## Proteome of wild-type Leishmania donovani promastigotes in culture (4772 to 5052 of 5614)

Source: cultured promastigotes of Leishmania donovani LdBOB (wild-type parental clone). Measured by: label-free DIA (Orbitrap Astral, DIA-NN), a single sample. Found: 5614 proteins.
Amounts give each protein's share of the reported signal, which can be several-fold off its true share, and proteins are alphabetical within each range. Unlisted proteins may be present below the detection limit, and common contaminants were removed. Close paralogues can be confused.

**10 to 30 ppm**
QA-SNARE protein putative (CGC20_1065)
Hypothetical_protein_conserved (CGC20_14880)
non-specific serine/threonine protein kinase (CGC20_16355)
Hypothetical_protein_conserved (CGC20_18745)
Hypothetical_protein_conserved (CGC20_19505)
Hypothetical_protein_conserved (CGC20_20090)
HD domain containing protein, putative (CGC20_20275)
Bacterial transferase hexapeptide (Six repeats) family protein (CGC20_23350)
Hypothetical_protein_conserved (CGC20_2400)
Hypothetical_protein_conserved (CGC20_24005)
Hypothetical_protein_conserved (CGC20_24685)
RING-type E3 ubiquitin transferase (CGC20_26140)
Hypothetical_protein_conserved (CGC20_26150)
Ankyrin repeats (3 copies)/Ankyrin repeats (Many copies)/Ankyrin repeat, putative (CGC20_26770)
Predicted_zinc_finger_protein/GeneDB:LmjF.36.2930 (CGC20_28440)
Universal minicircle sequence binding protein, putative (CGC20_29085)
Hypothetical_protein_conserved (CGC20_29840)
ABC transporter family protein (CGC20_30615)
Transmembrane protein 231 (CGC20_31820)
Hypothetical_protein_conserved (CGC20_32370)
Hypothetical_protein_conserved (CGC20_32860)
Hypothetical_protein_conserved (CGC20_33380)
Sulfite exporter TauE/SafE family protein (CGC20_33595)
As/Sb_Reductase/GeneDB:LmjF.32.2740 (CGC20_34750)
Chaperone protein DNAj, putative (CGC20_34910)
Hypothetical_protein_conserved (CGC20_6885)
Uncharacterized_protein_family_(UPF0220)_putative /Pfam:PF05255 (CGC20_7675)
Hypothetical_protein_conserved (CGC20_8075)
Uncharacterized protein (CGC21_11995)
PDZ domain-containing protein (CGC21_12545)
Uncharacterized protein (CGC21_13025)
DNA topoisomerase (CGC21_13960)
Golgi SNAP receptor complex member 1, putative (CGC21_14390)
32_kDa_ER-associated_protein_putative/GeneDB:LmjF.36.5050 (CGC21_14920)
Hypothetical_protein_conserved (CGC21_16410)
N-ethylmaleimide reductase-like protein (CGC21_18125)
FAM91 C-terminus family protein (CGC21_18220)
CULT domain-containing protein (CGC21_18260)
Hypothetical_protein_conserved (CGC21_18615)
Enkurin domain-containing protein (CGC21_19340)
Nuclear cap binding complex subunit CBP30 (CGC21_19355)
Hypothetical_protein_conserved (CGC21_19590)
mitogen-activated protein kinase kinase (CGC21_20110)
tRNA(adenine(34)) deaminase (CGC21_20645)
Cystathionine beta-lyase (CGC21_20930)
Uncharacterized protein (CGC21_21045)
Uncharacterized protein (CGC21_21200)
RanBP2-type domain-containing protein (CGC21_21745)
TPR repeat family protein (CGC21_21805)
ATP-grasp domain containing protein, putative (CGC21_22075)
Uncharacterized protein (CGC21_22120)
Phosphonopyruvate decarboxylase-like protein (CGC21_22305)
Uncharacterized protein (CGC21_23980)
Uncharacterized protein (CGC21_24045)
Mitochondrial RNA binding complex 1 subunit (CGC21_24635)
Uncharacterized protein (CGC21_25290)
Leucine Rich repeat family protein (CGC21_25690)
Uncharacterized protein (CGC21_26035)
RNA helicase (CGC21_26505)
PH-like domain-containing protein (CGC21_26545)
Uncharacterized protein (CGC21_26785)
Uncharacterized protein (CGC21_27290)
Myb-like domain-containing protein (CGC21_27390)
Aurora kinase (CGC21_27735)
ABC transporter family protein (CGC21_28395)
Uncharacterized protein (CGC21_28815)
Leucine Rich repeat family protein (CGC21_28940)
Adaptin N terminal region family protein (CGC21_29095)
Tubulin/FtsZ family, GTPase domain protein (CGC21_29555)
Cyclic nucleotide-binding domain-containing protein (CGC21_31125)
Uncharacterized protein (CGC21_3125)
RING-variant domain family protein (CGC21_31380)
Uncharacterized protein (CGC21_31990)
RING-type E3 ubiquitin transferase (CGC21_33215)
Ubiquitin carboxyl-terminal hydrolase (CGC21_33935)
Uncharacterized protein (CGC21_34570)
Uncharacterized protein (CGC21_35460)
Uncharacterized protein (CGC21_35800)
Uncharacterized protein (CGC21_36185)
SET domain family protein (CGC21_36655)
Uncharacterized protein (CGC21_37055)
Calpain cysteine protease family protein (CGC21_37575)
Amino acid permease-like protein (CGC21_37880)
Uncharacterized protein (CGC21_4110)
Guanine nucleotide-binding protein-like protein (CGC21_4820)
Transmembrane protein (CGC21_5880)
Membrane-associated protein (CGC21_6900)
DENN (AEX-3) domain family protein (CGC21_6980)
RNA polymerase III RPC4 family protein (CGC21_7555)
Hypothetical_protein_conserved (CGC21_8380)
Leucine rich repeat family protein (CGC21_9975)
Uncharacterized protein (LDBPK_010130)
Uncharacterized protein (LDBPK_010560)
Small nuclear ribonucleoprotein Prp3 C-terminal domain-containing protein (LDBPK_010580)
Uncharacterized protein (LDBPK_010600)
Flagellar associated protein (LDBPK_030300)
non-specific serine/threonine protein kinase (LDBPK_030330)
GPR1/FUN34/yaaH family (LDBPK_030360)
Oxidation resistance protein 1 (LDBPK_030430)
Uncharacterized protein (LDBPK_040290)
C-type lectin domain-containing protein (LDBPK_040410)
Tir chaperone protein (CesT) family/PDZ domain containing protein, putative (LDBPK_040710)
Uncharacterized protein (LDBPK_040830)
CYC2-like cyclin, putative (LDBPK_050710)
Uncharacterized protein (LDBPK_060190)
Uncharacterized protein (LDBPK_060330)
Uncharacterized protein (LDBPK_060680)
BRCT domain-containing protein (LDBPK_061180)
Probable Zinc-ribbon domain-containing protein (LDBPK_061190)
RAVE complex protein Rav1 C-terminal domain-containing protein (LDBPK_070090)
non-specific serine/threonine protein kinase (LDBPK_070320)
Hypothetical_protein_conserved (LDBPK_070400)
J domain-containing protein (LDBPK_070890)
Vacuolar membrane-associated protein Iml1 N-terminal domain-containing protein (LDBPK_071070)
Uncharacterized protein (LDBPK_080110)
Tuzin, putative (LDBPK_080740)
RING-type domain-containing protein (LDBPK_081130)
DNA photolyase, putative (LDBPK_090330)
Axonemal dynein light chain family protein (LDBPK_090500)
Kinetoplast-associated protein-like protein (LDBPK_090850)
LEM3 (Ligand-effect modulator 3) family / CDC50 family protein (LDBPK_091080)
Uncharacterized protein (LDBPK_091630)
PSP1 C-terminal conserved region containing protein, putative (LDBPK_100100)
non-specific serine/threonine protein kinase (LDBPK_110060)
Myotubularin-related 12-like C-terminal domain-containing protein (LDBPK_110170)
Uncharacterized protein (LDBPK_120120)
RNA helicase (LDBPK_120260)
WW domain containing protein, putative (LDBPK_120470)
Sister chromatid cohesion protein (LDBPK_130320)
Cytoplasmic tRNA 2-thiolation protein 2 (LDBPK_130680)
Uncharacterized protein (LDBPK_130790)
Thiamin pyrophosphokinase thiamin-binding domain-containing protein (LDBPK_131140)
Uncharacterized protein (LDBPK_131240)
Hypothetical_protein_conserved (LDBPK_140120)
Kinase (LDBPK_140340)
Uncharacterized protein (LDBPK_140940)
Uncharacterized protein (LDBPK_150450)
Hypothetical_protein_conserved (LDBPK_150480)
Integral membrane protein (LDBPK_150630)
Uncharacterized protein (LDBPK_151000)
Uncharacterized protein (LDBPK_160420)
Pyridoxal-dependent decarboxylase conserved domain family protein (LDBPK_160430)
diacylglycerol kinase (ATP) (LDBPK_161340)
Uncharacterized protein (LDBPK_161360)
Uncharacterized protein (LDBPK_170480)
Acyl CoA binding protein, putative (LDBPK_170670)
Formin, putative (LDBPK_171040)
Hypothetical_protein_conserved (LDBPK_171370)
Dephospho-CoA kinase (LDBPK_180290)
Uncharacterized protein (LDBPK_180340)
PDZ domain-containing protein (LDBPK_180770)
Uncharacterized protein (LDBPK_180860)
Glycosyltransferase, putative (LDBPK_180900)
Hypothetical_protein_conserved (LDBPK_181370)
Hypothetical_protein_conserved (LDBPK_181550)
t-SNARE coiled-coil homology domain-containing protein (LDBPK_190010)
Uncharacterized protein (LDBPK_191020)
Ankyrin repeats (3 copies) family protein (LDBPK_191110)
Uncharacterized protein (LDBPK_200200)
Sugar (And other) transporter/Major Facilitator Superfamily, putative (LDBPK_200400)
Uncharacterized protein (LDBPK_201000)
Uncharacterized protein (LDBPK_201090)
Uncharacterized protein (LDBPK_201520)
Actin-like protein, putative (LDBPK_210290)
U4/U6 small nuclear ribonuclear protein, putative (LDBPK_211360)
EF-hand domain-containing protein (LDBPK_220050)
MRH domain-containing protein (LDBPK_220290)
Galactose oxidase, central domain family protein (LDBPK_220850)
Protein kinase domain-containing protein (LDBPK_220970)
RanBP2-type domain-containing protein (LDBPK_221520)
Uncharacterized protein (LDBPK_230200)
Checkpoint protein (LDBPK_230330)
DUF7920 domain-containing protein (LDBPK_230350)
Oxidoreductase-like protein (LDBPK_230630)
Uncharacterized protein (LDBPK_230650)
RNA binding protein, putative (LDBPK_230890)
Uncharacterized protein (LDBPK_231360)
Centrosomal protein of 162 kDa (LDBPK_231370)
Transmembrane protein (LDBPK_231620)
Uncharacterized protein (LDBPK_231930)
Hypothetical predicted transmembrane protein (LDBPK_240590)
Uncharacterized protein (LDBPK_240810)
Inositol polyphosphate phosphatase, putative (LDBPK_240840)
Anaphase-promoting complex subunit 4 WD40 domain-containing protein (LDBPK_240950)
Rab-GTPase-TBC domain containing protein, putative (LDBPK_240970)
Trafficking protein particle complex subunit 10 (LDBPK_241090)
Uncharacterized protein (LDBPK_241200)
Uncharacterized protein (LDBPK_241520)
Uncharacterized protein (LDBPK_250040)
Uncharacterized protein (LDBPK_250430)
Putative zinc finger protein (LDBPK_250660)
DNA (cytosine-5-)-methyltransferase (LDBPK_251230)
Uncharacterized protein (LDBPK_251590)
diacylglycerol O-acyltransferase (LDBPK_251690)
Uncharacterized protein (LDBPK_260250)
Regulator of chromosome condensation (RCC1) repeat, putative (LDBPK_260720)
Uncharacterized protein (LDBPK_261260)
Uncharacterized protein (LDBPK_261370)
Cytochrome b5-like Heme/Steroid binding domain containing protein, putative (LDBPK_261410)
Leucine Rich repeat family protein (LDBPK_261880)
Uncharacterized protein (LDBPK_262190)
Transmembrane protein (LDBPK_270270)
RNase III domain-containing protein (LDBPK_271190)
Hereditary spastic paraplegia protein strumpellin family protein (LDBPK_271560)
Dual specificity phosphatase, catalytic domain family protein (LDBPK_271740)
Aminotransferase class V domain-containing protein (LDBPK_280200)
Uncharacterized protein (LDBPK_280630)
Mitochondrial P27 (LDBPK_281070)
J domain-containing protein (LDBPK_281380)
non-specific serine/threonine protein kinase (LDBPK_281880)
Uncharacterized protein (LDBPK_282300)
C2 domain-containing protein (LDBPK_290390)
NADH-ubiquinone oxidoreductase complex I subunit, putative (LDBPK_290720)
Transmembrane protein (LDBPK_291040)
N-acetylglucosaminyl transferase component, putative (LDBPK_292150)
Protein kinase, putative (LDBPK_292600)
Uncharacterized protein (LDBPK_300520)
50S ribosome-binding GTPase family protein (LDBPK_300910)
Ferric reductase, putative (LDBPK_301630)
Uncharacterized protein (LDBPK_301900)
Uncharacterized protein (LDBPK_302120)
Uncharacterized protein (LDBPK_302170)
Zinc-finger protein, conserved (LDBPK_302350)
Uncharacterized protein (LDBPK_302440)
Translin-associated factor X-interacting protein 1 N-terminal domain-containing protein (LDBPK_302550)
SH3 domain protein-like protein (LDBPK_302690)
Uncharacterized protein (LDBPK_320300)
Uncharacterized protein (LDBPK_320350)
Rtf2 RING-finger containing protein, putative (LDBPK_320490)
non-specific serine/threonine protein kinase (LDBPK_321520)
Uncharacterized protein (LDBPK_322120)
Uncharacterized protein (LDBPK_322660)
G domain-containing protein (LDBPK_323210)
PH domain-containing protein (LDBPK_323780)
Uncharacterized protein (LDBPK_323850)
H/ACA ribonucleoprotein complex subunit (LDBPK_324130)
Hypothetical_protein_conserved (LDBPK_330390)
Protein phosphatase 2A regulatory subunit, putative (LDBPK_330720)
Uncharacterized protein (LDBPK_330880)
Guanine nucleotide-binding protein subunit beta-like protein (LDBPK_331300)
Hypothetical_protein_conserved (LDBPK_331750)
Uncharacterized protein (LDBPK_331980)
Cell division cycle 45 (CDC45), putative (LDBPK_332450)
Uncharacterized protein (LDBPK_333100)
Uncharacterized protein (LDBPK_333270)
Integral membrane protein (LDBPK_340060)
Translation factor GUF1 homolog, mitochondrial (LDBPK_340590)
Mitochondrial RNA binding complex 1 subunit (LDBPK_340750)
Uncharacterized protein (LDBPK_340930)
Uncharacterized protein (LDBPK_340970)
Uncharacterized protein (LDBPK_341210)
Uncharacterized protein (LDBPK_341490)
Uncharacterized protein (LDBPK_342980)
Uncharacterized protein (LDBPK_343120)
Calcineurin-like phosphoesterase domain-containing protein (LDBPK_343410)
Uncharacterized protein (LDBPK_343500)
Ankyrin repeats (3 copies)/Ankyrin repeats (Many copies)/Ankyrin repeat, putative (LDBPK_344110)
Sjogren s syndrome nuclear autoantigen 1, putative (LDBPK_344170)
rRNA adenine N(6)-methyltransferase (LDBPK_350790)
Transmembrane protein (LDBPK_350950)
Uncharacterized protein (LDBPK_351110)
Uncharacterized protein (LDBPK_351690)
Ankyrin repeat protein, putative (LDBPK_352030)
Uncharacterized protein (LDBPK_352430)
Uncharacterized protein (LDBPK_352820)
NADH dehydrogenase [ubiquinone] 1 beta subcomplex subunit 7 (LDBPK_353720)
Hypothetical_protein_conserved (LDBPK_354900)
G domain-containing protein (LDBPK_355140)
N-terminal region of Chorein, a TM vesicle-mediated sorter family protein (LDBPK_361500)
Queuosine 5'-phosphate N-glycosylase/hydrolase (LDBPK_361750)
G protein gamma domain-containing protein (LDBPK_361980)
Serine/threonine protein phosphatase 2B catalytic subunit A2, putative (LDBPK_362090)
ATP-dependent RNA helicase (LDBPK_362660)
Hypothetical_protein_conserved (LDBPK_362990)
Tectonic domain-containing protein (LDBPK_363830)
Zinc carboxypeptidase, putative (LDBPK_364230)
Uncharacterized protein (LDBPK_364310)
ADP-ribosylation factor family, putative (LDBPK_364500)
Uncharacterized protein (LDBPK_365560)
Vacuolar protein sorting-associated protein 54 C-terminal domain-containing protein (LDBPK_366470)
Uncharacterized protein (LDBPK_366830)